## Ribosome-pelleted material from FLAG pull-downs of tagged CCDC47 and SND3 in Chaetomium thermophilum membranes, compared with wild-type controls

In Chaetomium thermophilum, the ER membrane insertase SND3 works within a translocon that also contains the SEC61 channel, CCDC47 and TRAPα, and that binds the large ribosomal subunit. Membranes from a strain expressing SND3-TwinStrep and CCDC47-FLAG were nuclease-treated, solubilised and purified with anti-FLAG resin. The eluate was then centrifuged to pellet ribosomes and the complexes bound to them. Wild-type membranes without tagged proteins were processed the same way as a control.

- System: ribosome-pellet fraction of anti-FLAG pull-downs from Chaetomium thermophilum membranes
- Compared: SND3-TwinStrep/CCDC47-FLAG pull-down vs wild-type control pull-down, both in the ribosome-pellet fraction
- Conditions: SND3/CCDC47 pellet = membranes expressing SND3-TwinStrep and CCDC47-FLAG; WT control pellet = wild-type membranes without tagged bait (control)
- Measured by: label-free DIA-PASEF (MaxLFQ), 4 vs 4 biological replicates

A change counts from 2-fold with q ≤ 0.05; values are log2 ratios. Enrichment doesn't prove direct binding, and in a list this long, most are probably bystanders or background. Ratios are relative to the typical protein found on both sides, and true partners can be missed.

Of 583 proteins compared, 236 were enriched.

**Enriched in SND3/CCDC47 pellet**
- Protein Asterix (CTHT_0013960); +3.5
- 60S ribosomal protein L43-like protein (CTHT_0026110); +2.9
- Ribosomal protein L15 (CTHT_0002100); +2.8
- 60S ribosomal protein l23-like protein (CTHT_0074440); +2.8
- 60S ribosomal protein L2-like protein (CTHT_0023090); +2.4
- Interferon-related developmental regulator N-terminal domain-containing protein (CTHT_0062730); +2.4
- YAG7-like dimerisation domain-containing protein (CTHT_0006480); +2.3
- 60S ribosomal protein L26-like protein (CTHT_0007360); +2.3
- Uncharacterized protein (CTHT_0060120); +2.3
- Putative elongation factor (CTHT_0044210); +2.2
- Multiprotein-bridging factor 1 (CTHT_0051400); +2.2
- Uncharacterized protein (CTHT_0056870); +2.1
- Putative 60S ribosomal protein (CTHT_0070250); +2.1
- 60S ribosomal protein l33-like protein (CTHT_0057640); +2.0
- Squalene monooxygenase (CTHT_0032780); +1.9
- Putative GTP-binding protein (CTHT_0024120); +1.9
- 40S ribosomal protein S22-like protein (CTHT_0070090); +1.9
- Uncharacterized protein (CTHT_0061700); +1.9
- Ctp-dependent diacylglycerol kinase-like protein (CTHT_0006610); +1.8
- Putative cytoplasm protein (CTHT_0005640); +1.8
- Putative SCP160 protein (CTHT_0044100); +1.8
- Putative inorganic phosphate transporter protein (CTHT_0007540); +1.7
- poly(A)-specific ribonuclease (CTHT_0025800); +1.7
- Ribosomal protein (CTHT_0023560); +1.7
- Initiation factor 2 beta-like protein (CTHT_0051270); +1.7
- Ribonucloprotein (CTHT_0066810); +1.7
- Eukaryotic translation initiation factor 2A (CTHT_0017410); +1.6
- Glutathione S-transferase-like protein (CTHT_0066360); +1.6
- 60S ribosomal protein L28-like protein (CTHT_0067510); +1.6
- MAPEG family protein (CTHT_0027220); +1.6
- Ribosomal protein L37 (CTHT_0011850); +1.6
- Eukaryotic peptide chain release factor subunit 1 (CTHT_0023060); +1.6
- NADH-cytochrome b5 reductase (CTHT_0022690); +1.5
- protein-synthesizing GTPase (CTHT_0054370); +1.5
- 60S ribosomal protein l21-like protein (CTHT_0011760); +1.5
- Thioredoxin domain-containing protein (CTHT_0001030); +1.4
- Nuclear segregation protein (Bfr1)-like protein (CTHT_0030150); +1.4
- 40S ribosomal protein s10-like protein (CTHT_0002610); +1.4
- Mitochondrial ribosomal protein l7-like protein (CTHT_0062090); +1.4
- Translocation protein SEC62 (CTHT_0038490); +1.4
- Small ribosomal subunit protein eS1 (RPS1); +1.4
- Putative heat shock protein (CTHT_0008010); +1.3
- Putative ribosome associated protein (CTHT_0006310); +1.3
- F-box domain-containing protein (CTHT_0046600); +1.3
- ATP-dependent RNA helicase (CTHT_0033080); +1.3
- Glutamate dehydrogenase (CTHT_0027970); +1.3
- Eukaryotic translation initiation factor 5A (CTHT_0029800); +1.3
- Mitochondrial 60S ribosomal protein l19-like protein (CTHT_0031410); +1.2
- Large ribosomal subunit protein mL50 (CTHT_0044990); +1.2
- 40S ribosomal protein S12 (CTHT_0070080); +1.2
- 40S ribosomal protein S6 (CTHT_0005340); +1.2
- DUF1014-domain-containing protein (CTHT_0033130); +1.2
- Ribosomal protein l34-like protein (CTHT_0071430); +1.2
- 60S ribosomal protein L3-like protein (CTHT_0032460); +1.2
- CCR4-Not complex 3'-5'-exoribonuclease subunit Ccr4 (CTHT_0068500); +1.1
- 60S ribosomal protein L8 (CTHT_0042550); +1.1
- 60S ribosomal protein L32-like protein (CTHT_0027000); +1.1
- 60S ribosomal protein L13 (CTHT_0045000); +1.1
- 40S ribosomal protein S19-like protein (CTHT_0071200); +1.1
- Eukaryotic translation initiation factor 3 subunit B (PRT1); +1.1
- Putative guanine nucleotide-binding protein (CTHT_0047160); +1.1
- Secreted protein (CTHT_0071970); +1.1
- 60S ribosomal protein L3-like protein (CTHT_0004490); +1.1
- Superkiller protein 3 (CTHT_0016910); +1.1
- Translocon-associated protein subunit alpha (CTHT_0065860); +1.1
- Ribosomal protein S7-like protein (CTHT_0042390); +1.1
- 40S ribosomal protein s15-like protein (CTHT_0009120); +1.1
- 3-hydroxy-3-methylglutaryl coenzyme A reductase (CTHT_0055290); +1.1
- Large ribosomal subunit protein P2 (CTHT_0009060); +1.1
- 60S ribosomal protein L6 (CTHT_0009640); +1.1
- Hyaluronan/mRNA-binding protein domain-containing protein (CTHT_0063180); +1.1
- 60S ribosomal protein l30-like protein (CTHT_0063820); +1.1
- 60S ribosomal protein l7-like protein (CTHT_0071220); +1.1
- 40S ribosomal protein S28-like protein (CTHT_0046470); +1.0
- Probable endonuclease LCL3 (CTHT_0013430); +1.0
- Malonyltransferase-like protein (CTHT_0037750); +1.0
- 60S ribosomal protein l9-like protein (CTHT_0009740); +1.0
- Putative curved DNA-binding protein (CTHT_0023380); +1.0
- Hyaluronan/mRNA-binding protein domain-containing protein (CTHT_0022330); +1.0
- Ribosomal protein s27-like protein (CTHT_0014630); +1.0

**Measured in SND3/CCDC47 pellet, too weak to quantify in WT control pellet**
- 60S ribosomal protein L44-like protein (CTHT_0055350); 4/4 replicates
- Gamma subunit-like protein (CTHT_0045210); 4/4 replicates
- Putative exosome 3'->5 protein (CTHT_0062250); 4/4 replicates
- 26S protease regulatory subunit 6B-like protein (CTHT_0016320); 4/4 replicates
- ER membrane protein complex subunit 4 (CTHT_0039480); 4/4 replicates
- Stress-associated endoplasmic reticulum protein (CTHT_0028300); 4/4 replicates
- DUF2423 domain-containing protein (CTHT_0070290); 4/4 replicates
- 20S-pre-rRNA D-site endonuclease NOB1 (CTHT_0027560); 4/4 replicates
- Uncharacterized protein (CTHT_0054700); 4/4 replicates
- Uncharacterized protein (CTHT_0007400); 4/4 replicates
- Putative ribosomal protein (CTHT_0054420); 4/4 replicates
- P-type Na(+) transporter (CTHT_0049790); 4/4 replicates
- Putative ribosomal protein (CTHT_0072210); 4/4 replicates
- Large ribosomal subunit protein uL30m (CTHT_0015940); 4/4 replicates
- Putative GTP-binding protein (CTHT_0028660); 4/4 replicates
- Signal recognition particle subunit SRP68 (CTHT_0033730); 4/4 replicates
- HMG box domain-containing protein (CTHT_0009550); 4/4 replicates
- CCHC-type domain-containing protein (CTHT_0047210); 4/4 replicates
- Steroid 5-alpha reductase C-terminal domain-containing protein (CTHT_0001860); 4/4 replicates
- Uncharacterized protein (CTHT_0013550); 4/4 replicates
- Ribosomal protein bL31m N-terminal domain-containing protein (CTHT_0068300); 4/4 replicates
- Acyltransferase-like protein (CTHT_0068410); 4/4 replicates
- trimethyllysine dioxygenase (CTHT_0067480); 4/4 replicates
- Obg-like ATPase 1 (CTHT_0053310); 4/4 replicates
- Glycogen synthase kinase 3-like protein (CTHT_0061960); 4/4 replicates
- Phosphatidate cytidylyltransferase (CTHT_0064720); 4/4 replicates
- Putative ER to golgi transport protein (CTHT_0073050); 4/4 replicates
- C2H2-type domain-containing protein (CTHT_0008230); 4/4 replicates
- Mitochondrial ribosomal protein (CTHT_0056440); 4/4 replicates
- Putative GTP binding protein (CTHT_0059920); 4/4 replicates
- Large ribosomal subunit protein mL53 (CTHT_0054280); 4/4 replicates
- CP-type G domain-containing protein (CTHT_0062100); 4/4 replicates
- RRM domain-containing protein (CTHT_0055850); 4/4 replicates
- Protein arginine N-methyltransferase (CTHT_0005770); 4/4 replicates
- Putative fkbp12-associated protein (CTHT_0056760); 4/4 replicates
- Ribosomal protein L1-like protein (CTHT_0024940); 4/4 replicates
- Putative ubiquitin-protein (CTHT_0072900); 4/4 replicates
- 1,3-beta-glucan synthase (CTHT_0017590); 4/4 replicates
- 60S ribosomal subunit-like protein (CTHT_0066500); 4/4 replicates
- Sec39 domain-containing protein (CTHT_0065010); 4/4 replicates
- ribonuclease III (CTHT_0005990); 4/4 replicates
- Acyl-CoA dehydrogenase-like protein (CTHT_0063350); 4/4 replicates
- Putative signal recognition particle protein (CTHT_0006870); 4/4 replicates
- Protein YOP1 (CTHT_0028320); 4/4 replicates
- Splicing factor srp2-like protein (CTHT_0043780); 4/4 replicates
- Dolichyl-diphosphooligosaccharide--protein glycosyltransferase subunit 2 (CTHT_0056540); 4/4 replicates
- NADH-ubiquinone oxidoreductase B15 subunit (CTHT_0024350); 4/4 replicates
- Uncharacterized protein (CTHT_0048610); 4/4 replicates
- Derlin (CTHT_0066540); 4/4 replicates
- Nucleolar complex-associated protein 3 (CTHT_0024630); 4/4 replicates
- Uncharacterized protein (CTHT_0057550); 4/4 replicates
- Small EDRK-rich factor-like N-terminal domain-containing protein (CTHT_0008440); 4/4 replicates
- 26S proteasome regulatory subunit-like protein (CTHT_0005020); 4/4 replicates
- CUE domain-containing protein (CTHT_0033060); 4/4 replicates
- AMP-dependent synthetase/ligase domain-containing protein (CTHT_0028540); 4/4 replicates
- Importin subunit alpha (CTHT_0052900); 4/4 replicates
- Uncharacterized protein (CTHT_0064890); 4/4 replicates
- Signal recognition particle 54 kDa protein (CTHT_0050420); 4/4 replicates
- SET domain-containing protein (CTHT_0013140); 4/4 replicates
- Uncharacterized protein (CTHT_0068610); 4/4 replicates
- Succinate--CoA ligase (CTHT_0005390); 4/4 replicates
- NADPH--cytochrome P450 reductase (cprA); 4/4 replicates
- PNPLA domain-containing protein (CTHT_0024190); 4/4 replicates
- Single-stranded DNA-binding protein (CTHT_0025560); 4/4 replicates
- Uncharacterized protein (CTHT_0023960); 4/4 replicates
- Ribosome biogenesis protein SLX9 (CTHT_0055990); 4/4 replicates
- Calcium-transporting ATPase (CTHT_0054200); 4/4 replicates
- ER membrane protein complex subunit 7 beta-sandwich domain-containing protein (CTHT_0008590); 4/4 replicates
- Putative cap-binding protein (CTHT_0061970); 4/4 replicates
- Phosphoketolase-like protein (CTHT_0017250); 4/4 replicates
- 60S ribosome subunit biogenesis protein NIP7 (CTHT_0022410); 4/4 replicates
- Putative exosome complex protein (CTHT_0045080); 4/4 replicates
- adenine phosphoribosyltransferase (CTHT_0058720); 4/4 replicates
- Large ribosomal subunit protein mL40 (CTHT_0031280); 4/4 replicates
- Putative 20S pre-rRNA protein (CTHT_0041360); 4/4 replicates
- Ribosome biogenesis protein NSA2 homolog (CTHT_0009080); 4/4 replicates
- CDP diacylglycerol-inositol 3-phosphatidyltransferase-like protein (CTHT_0006890); 4/4 replicates
- UNC-45/Cro1/She4 central domain-containing protein (CTHT_0004450); 4/4 replicates
- Signal recognition particle receptor subunit beta (CTHT_0022040); 4/4 replicates
- ER membrane protein complex subunit 3 (CTHT_0009180); 4/4 replicates
- Exportin-T (CTHT_0070330); 4/4 replicates
- RRM domain-containing protein (CTHT_0048550); 4/4 replicates
- Cytochrome b (CTHT_m000390); 4/4 replicates
- Uncharacterized protein (CTHT_0026990); 4/4 replicates
- Elongator complex protein 1 (CTHT_0013680); 4/4 replicates
- Importin N-terminal domain-containing protein (CTHT_0068110); 4/4 replicates
- RRM domain-containing protein (CTHT_0062190); 4/4 replicates
- Putative chaperone binding protein (CTHT_0043630); 4/4 replicates
- Ribosomal RNA-processing protein 40 (CTHT_0008000); 4/4 replicates
- Putative pre-mRNA splicing protein (CTHT_0038140); 4/4 replicates
- Uncharacterized protein (CTHT_0074150); 4/4 replicates
- HIG1 domain-containing protein (CTHT_0048130); 4/4 replicates
- Peptidase M20 dimerisation domain-containing protein (CTHT_0031810); 4/4 replicates
- Uncharacterized protein (CTHT_0048240); 4/4 replicates
- Oxidoreductase-like protein (CTHT_0050220); 4/4 replicates
- Ribosomal protein L23-like protein (CTHT_0071380); 4/4 replicates
- GPI transamidase component PIG-S-like protein (CTHT_0047690); 4/4 replicates
- Protein yippee-like (CTHT_0027340); 4/4 replicates
- Protein transport protein SEC23 (CTHT_0066370); 4/4 replicates
- ATP-dependent RNA helicase (CTHT_0000650); 4/4 replicates
- Putative asparagine-rich protein (CTHT_0028470); 4/4 replicates
- valine--tRNA ligase (CTHT_0011860); 4/4 replicates
- Sm protein B (CTHT_0072980); 4/4 replicates
- Mitochondrial import receptor subunit (Tom40)-like protein (CTHT_0028620); 4/4 replicates
- Dolichyl-diphosphooligosaccharide--protein glycosyltransferase subunit OST2 (CTHT_0067430); 4/4 replicates
- Nucleolar GTP-binding protein 2 (CTHT_0055100); 4/4 replicates
- Putative recessive suppressor of secretory protein (CTHT_0073800); 4/4 replicates
- Putative oxysterol-binding protein (CTHT_0014900); 4/4 replicates
- GPI inositol-deacylase (CTHT_0034210); 4/4 replicates
- Protein transport protein SEC22 (CTHT_0028250); 4/4 replicates
- Endoplasmic reticulum lectin (CTHT_0000800); 4/4 replicates
- Ergosterol biosynthetic protein 28 (CTHT_0036250); 4/4 replicates
- tRNA-intron lyase (CTHT_0069270); 4/4 replicates
- Protein FYV10 (CTHT_0025790); 4/4 replicates
- 26S proteasome regulatory subunit rpn5-like protein (CTHT_0014020); 4/4 replicates
- rRNA-processing protein utp23 (CTHT_0009700); 4/4 replicates
- Transmembrane protein UsgS (CTHT_0048890); 4/4 replicates
- Large ribosomal subunit protein bL32m (CTHT_0001710); 4/4 replicates
- Peptidyl-prolyl cis-trans isomerase (CTHT_0027920); 4/4 replicates
- Ribonucleoside-diphosphate reductase (CTHT_0007080); 4/4 replicates
- Uncharacterized protein (CTHT_0017440); 4/4 replicates
- Reductase-like protein (CTHT_0068090); 4/4 replicates
- RNA helicase-like protein (CTHT_0053200); 4/4 replicates
- UDP-N-acetylglucosamine transporter-like protein (CTHT_0003210); 4/4 replicates
- Pescadillo homolog (NOP7); 4/4 replicates
- Ribosome biogenesis regulatory protein homolog (HT_0057260); 4/4 replicates
- protein disulfide-isomerase (CTHT_0065740); 4/4 replicates
- Protein disulfide-isomerase (CTHT_0067360); 4/4 replicates
- Calcium/calmodulin-dependent protein kinase-like protein (CTHT_0057770); 4/4 replicates
- RING-type domain-containing protein (CTHT_0046290); 4/4 replicates
- Nucleolar protein 58 (CTHT_0006520); 4/4 replicates
- LEM-like domain-containing protein (CTHT_0059670); 4/4 replicates
- 26S protease regulatory subunit 8-like protein (CTHT_0007690); 4/4 replicates
- Casein kinase substrate phosphoprotein PP28 domain-containing protein (CTHT_0017430); 4/4 replicates
- Ste24 endopeptidase (CTHT_0065460); 4/4 replicates
- Pre-mRNA-processing factor 19 (CTHT_0072540); 4/4 replicates
- R3H domain-containing protein (CTHT_0052000); 4/4 replicates
- Translation initiation factor (CTHT_0065560); 4/4 replicates
- Uncharacterized protein (CTHT_0062310); 4/4 replicates
- GPI ethanolamine phosphate transferase 2 (CTHT_0070300); 4/4 replicates
- EDC4-like protein pdc1 beta-propeller domain-containing protein (CTHT_0007720); 4/4 replicates
- Methyltransferase-like protein (CTHT_0072220); 4/4 replicates
- Nucleolar protein 9 (CTHT_0017230); 4/4 replicates
- Putative heme binding protein (CTHT_0035090); 4/4 replicates
- Protein PBN1 (CTHT_0022750); 4/4 replicates
- Ribosomal RNA-processing protein 43 (CTHT_0014300); 4/4 replicates
- Uncharacterized protein (CTHT_0067230); 4/4 replicates
- Aldehyde dehydrogenase domain-containing protein (CTHT_0012800); 4/4 replicates
- RNA helicase-like protein (CTHT_0032380); 4/4 replicates
- Uncharacterized protein (CTHT_0065510); 4/4 replicates
- Protein transport protein SEC24 (CTHT_0048450); 4/4 replicates
- Alb1-domain-containing protein (CTHT_0028880); 4/4 replicates
- Uncharacterized protein (CTHT_0010130); 4/4 replicates
- Oligosaccharide translocation protein RFT1 (CTHT_0047350); 4/4 replicates
- HEAT repeat protein (CTHT_0027080); 4/4 replicates
- Eliminates the production of nonsense-containing-like protein (CTHT_0062910); 4/4 replicates

Large-subunit ribosomal proteins dominate the enriched set, together with Protein Asterix, which in animals partners with CCDC47 in the multipass translocon. Factors that travel with translating ribosomes also co-sediment: initiation and elongation factors, SCP160 and mRNA-decay proteins such as Ccr4, poly(A)-specific ribonuclease and Ski3. Some proteins found only with the tagged bait, such as a proteasome subunit, are probably co-sedimenting background.